House dust mite sensitization versus saline in microdissected airways of male BALB/c mice: lipids (negative-mode lipidomics)

Male BALB/c mice were sensitized intranasally to house dust mite allergen, or given saline, on days 1, 3 and 5. They were challenged again on days 12–14 and breathed filtered air after each challenge. This is a standard model of allergic, eosinophilic airway inflammation. Lipids of the dissected airway tree were profiled by reversed-phase LC-MS in negative ion mode.

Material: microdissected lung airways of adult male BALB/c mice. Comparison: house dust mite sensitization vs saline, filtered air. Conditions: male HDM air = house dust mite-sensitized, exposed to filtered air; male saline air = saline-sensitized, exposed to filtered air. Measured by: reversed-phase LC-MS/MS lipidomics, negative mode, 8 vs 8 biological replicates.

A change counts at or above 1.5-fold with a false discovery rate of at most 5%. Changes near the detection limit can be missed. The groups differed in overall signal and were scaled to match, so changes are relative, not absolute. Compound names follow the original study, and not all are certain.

Of 252 compounds tested, 25 were higher and 14 lower in “male HDM air” than in “male saline air”.

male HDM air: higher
compound	factor	same direction in
Hex2Cer 34:1;O2	3.5-fold	8/8
PC O-16:0_18:2	2.8-fold	8/8
LPC 16:1	2.6-fold	8/8
LPC O-16:0	2.3-fold	8/8
PG 22:5_22:6	2.3-fold	8/8
PG 18:1_20:4	2.2-fold	8/8
PC O-16:0_16:1	2.2-fold	8/8
PG 18:1_22:6	2.2-fold	8/8
PG 22:6_22:6	2.2-fold	8/8
PG 18:2_18:2	2.2-fold	8/8
PG 18:1_22:5	2.1-fold	8/8
PG 20:5_22:6	2.1-fold	8/8
PG 18:2_22:6	2.1-fold	8/8
PG 20:4_22:6	2.1-fold	8/8
PS 16:0_18:2	2.1-fold	8/8
PG 18:1_18:1	1.9-fold	8/8
PG 20:3_22:6	1.9-fold	8/8
PI O-18:0_20:4	1.8-fold	8/8
PC O-18:1_22:6	1.8-fold	8/8
PI 16:0_16:0	1.7-fold	8/8
PG 22:4_22:6	1.7-fold	8/8
PS 16:0_16:0	1.6-fold	8/8
PC 36:5	1.5-fold	8/8
Cer 34:0;O2	1.5-fold	8/8
PS 16:0_16:1	1.5-fold	8/8

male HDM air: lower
name	factor	same direction in
HexCer 16:1;O2/24:0;O	4.2-fold	8/8
FA 22:6;O	2.3-fold	8/8
GlcCer 41:1;O2	2.2-fold	8/8
SM 38:2	1.8-fold	8/8
SM 38:1;O2	1.7-fold	8/8
SM 36:2	1.7-fold	8/8
FA 20:3	1.7-fold	8/8
Cer 40:2;O2	1.7-fold	8/8
PC O-16:1_22:6	1.7-fold	8/8
FA 20:4	1.7-fold	8/8
FA 18:1	1.6-fold	8/8
PC O-16:1_18:2	1.6-fold	8/8
FA 20:1	1.6-fold	8/8
PC O-16:1_18:1	1.6-fold	8/8

Allergen exposure raises a dihexosylceramide, a broad set of polyunsaturated phosphatidylglycerols and several ether phosphatidylcholines. The falling species include a hexosylceramide, several sphingomyelins, and free fatty acids such as arachidonic (20:4), oleic (18:1) and 20:3.